Positive-mode lipids of human GSC 8-11 glioma stem cells carrying a scrambled shRNA

GSC 8-11 glioblastoma stem-like cells were transduced with a non-targeting scrambled shRNA and selected with puromycin. They serve as controls for knockdown of ACADM, the enzyme that catalyses the first step of medium-chain fatty acid beta-oxidation. Whole-cell lipid extracts were analysed by reversed-phase LC-MS in positive ion mode, which detects choline and ethanolamine phospholipids, sphingomyelins and neutral lipids such as di- and triacylglycerols.

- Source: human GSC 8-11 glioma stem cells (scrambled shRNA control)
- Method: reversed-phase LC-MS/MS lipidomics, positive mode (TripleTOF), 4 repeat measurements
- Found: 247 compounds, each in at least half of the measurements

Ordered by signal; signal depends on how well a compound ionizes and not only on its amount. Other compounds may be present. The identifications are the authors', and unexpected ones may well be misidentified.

| rank | name |
| --- | --- |
| 1 | PC 34:1 |
| 2 | PC 32:1 |
| 3 | PC 34:2 |
| 4 | PC 30:0 |
| 5 | PC 36:2 |
| 6 | PC 32:0 |
| 7 | PC 36:3 |
| 8 | PC 36:1 |
| 9 | SM 34:1 |
| 10 | PC 36:4 |
| 11 | PC 38:3 |
| 12 | PE 38:4 |
| 13 | PC 32:2 |
| 14 | PE 34:1 |
| 15 | PE 36:2 |
| 16 | SM 36:1 |
| 17 | PC 38:6 |
| 18 | PE 38:5 |
| 19 | PE 36:1 |
| 20 | PE 40:5 |
| 21 | PE P-34:1 |
| 22 | LPC 18:0 |
| 23 | TG 48:1 |
| 24 | TG 50:1 |
| 25 | PE P-36:4 |
| 26 | PE P-40:5 |
| 27 | PE 40:6 |
| 28 | SM 42:1 |
| 29 | PC 39:5 |
| 30 | SM 42:2 |
| 31 | PE 34:2 |
| 32 | PE 38:6 |
| 33 | TG 48:0 |
| 34 | PE 36:4 |
| 35 | TG 52:2 |
| 36 | PE P-36:3 |
| 37 | DG 34:1 |
| 38 | PE 40:7 |
| 39 | PE 36:3 |
| 40 | LPC 16:0 |
| 41 | PE P-32:0 |
| 42 | TG 52:4 |
| 43 | TG 50:2 |
| 44 | TG 54:3 |
| 45 | TG 52:3 |
| 46 | PE 32:1 |
| 47 | PE P-36:1 |
| 48 | TG 54:4 |
| 49 | PE P-34:0 |
| 50 | TG 54:5 |
| 51 | PS 40:6 |
| 52 | PC 40:3 |
| 53 | TG 50:3 |
| 54 | TG 52:1 |
| 55 | TG 48:2 |
| 56 | SM 40:1 |
| 57 | TG 46:0 |
| 58 | TG 50:0 |
| 59 | TG 46:1 |
| 60 | MG 18:0 |
| 61 | TG 56:6 |
| 62 | TG 56:4 |
| 63 | PE P-34:2 |
| 64 | TG 56:5 |
| 65 | LPC 18:1 |
| 66 | PC 30:1 |
| 67 | PC 36:6 |
| 68 | TG 54:2 |
| 69 | PE 36:5 |
| 70 | PC 42:5 |
| 71 | DG 32:0 |
| 72 | TG 54:6 |
| 73 | PC 28:0 |
| 74 | TG 52:5 |
| 75 | PC 37:5 |
| 76 | DG 36:2 |
| 77 | PC 34:5 |
| 78 | TG 52:0 |
| 79 | TG 56:7 |
| 80 | TG 50:4 |
| 81 | SM 36:2 |
| 82 | PE 35:1 |
| 83 | PE P-32:1 |
| 84 | DG 30:0 |
| 85 | TG 48:3 |
| 86 | TG 58:6 |
| 87 | PC P-38:4 |
| 88 | PC 35:2 |
| 89 | PE P-36:5 |
| 90 | SM 40:2 |
| 91 | TG 46:2 |
| 92 | TG 58:8 |
| 93 | DG 38:4 |
| 94 | DG 32:1 |
| 95 | PC 40:8 |
| 96 | PE 40:3 |
| 97 | DG 34:2 |
| 98 | TG 58:7 |
| 99 | SM 34:2 |
| 100 | TG 58:5 |
| 101 | LPC 16:1 |
| 102 | TG 56:3 |
| 103 | LPE 18:1 |
| 104 | TG 49:0 |
| 105 | PC 35:3 |
| 106 | DG 36:0 |
| 107 | LPE 16:0 |
| 108 | PE P-40:2 |
| 109 | PE 42:5 |
| 110 | DG 36:1 |
| 111 | PC 35:4 |
| 112 | SM 42:0 |
| 113 | PC 37:6 |
| 114 | TG 51:1 |
| 115 | TG 44:1 |
| 116 | TG 52:6 |
| 117 | TG 50:5 |
| 118 | DG 36:3 |
| 119 | TG 56:8 |
| 120 | PC 42:8 |
| 121 | TG 54:1 |
| 122 | TG 53:0 |
| 123 | PE 32:2 |
| 124 | TG 54:7 |
| 125 | TG 56:2 |
| 126 | PC 36:5 |
| 127 | PC 31:2 |
| 128 | SM 41:2 |
| 129 | TG 58:9 |
| 130 | DG 38:3 |
| 131 | TG 42:0 |
| 132 | SM 32:1 |
| 133 | TG 56:1 |
| 134 | SM 41:1 |
| 135 | SM 37:1 |
| 136 | TG 58:2 |
| 137 | TG 49:1 |
| 138 | PE 19:1 |
| 139 | TG 58:4 |
| 140 | PS 42:1 |
| 141 | PC 34:4 |
| 142 | PE 38:1 |
| 143 | PE 35:2 |
| 144 | SM 42:4 |
| 145 | TG 51:2 |
| 146 | LPE 22:4 |
| 147 | LPC 14:0 |
| 148 | PE 30:0 |
| 149 | TG 60:8 |
| 150 | DG 36:4 |
| 151 | LPC 18:2 |
| 152 | TG 60:7 |
| 153 | PC 36:7 |
| 154 | TG 49:2 |
| 155 | TG 58:1 |
| 156 | TG 46:3 |
| 157 | TG 54:8 |
| 158 | SM 40:0 |
| 159 | PE 30:1 |
| 160 | CE 20:4 |
| 161 | CE 20:3 |
| 162 | SM 44:1 |
| 163 | PE P-34:3 |
| 164 | SM 44:2 |
| 165 | DG 40:5 |
| 166 | TG 51:3 |
| 167 | TG 60:9 |
| 168 | TG 60:6 |
| 169 | TG 53:2 |
| 170 | TG 53:3 |
| 171 | PC 44:6 |
| 172 | DG 40:6 |
| 173 | TG 58:3 |
| 174 | LPC 19:0 |
| 175 | TG 56:9 |
| 176 | PC 31:3 |
| 177 | DG 38:5 |
| 178 | DG 34:3 |
| 179 | PC 44:5 |
| 180 | SM 32:0 |
| 181 | DG 30:1 |
| 182 | LPE 20:3 |
| 183 | TG 58:10 |
| 184 | SM 32:2 |
| 185 | TG 53:4 |
| 186 | PC 30:2 |
| 187 | DG 40:4 |
| 188 | TG 52:7 |
| 189 | TG 44:2 |
| 190 | PE 42:1 |
| 191 | DG 38:6 |
| 192 | TG 62:8 |
| 193 | TG 60:10 |
| 194 | DG 42:1 |
| 195 | TG 49:3 |
| 196 | PC 46:5 |
| 197 | CE 22:6 |
| 198 | PC 44:4 |
| 199 | CE 18:2 |
| 200 | PC 42:6 |
| 201 | PE 40:2 |
| 202 | PC 38:0 |
| 203 | PC 46:4 |
| 204 | DG 33:0 |
| 205 | MG 22:5 |
| 206 | CE 20:5 |
| 207 | TG 51:4 |
| 208 | LPC 20:4 |
| 209 | LPC 20:1 |
| 210 | PE 42:2 |
| 211 | TG 60:11 |
| 212 | PE 40:1 |
| 213 | DG 32:2 |
| 214 | PE P-35:0 |
| 215 | PC 48:4 |
| 216 | LPC 15:0 |
| 217 | CE 22:5 |
| 218 | TG 42:1 |
| 219 | DG 28:0 |
| 220 | CE 18:1 |
| 221 | PE 42:3 |
| 222 | DG 38:2 |
| 223 | PC 42:7 |
| 224 | TG 62:9 |
| 225 | MG 18:1 |
| 226 | TG 62:11 |
| 227 | DG 40:0 |
| 228 | PE 28:0 |
| 229 | DG 35:1 |
| 230 | MG 20:3 |
| 231 | LPE 18:2 |
| 232 | CE 20:2 |
| 233 | LPE 16:1 |
| 234 | TG 53:5 |
| 235 | TG 55:3 |
| 236 | LPC 22:4 |
| 237 | DG 42:6 |
| 238 | PC 41:5 |
| 239 | PE 46:4 |
| 240 | LPC 24:0 |
| 241 | PC 48:6 |
| 242 | SM 30:1 |
| 243 | LPC 20:0 |
| 244 | TG 55:1 |
| 245 | TG 40:1 |
| 246 | LPC 24:1 |
| 247 | DG 33:2 |

Phosphatidylcholines dominate, led by PC 34:1 and PC 32:1, with SM 34:1 as the main sphingomyelin, a typical pattern for cultured mammalian cells. Triacylglycerols are numerous but individually minor, and cholesteryl esters sit near the bottom. The four replicates are technical splits of a single cell pellet, not independent cultures.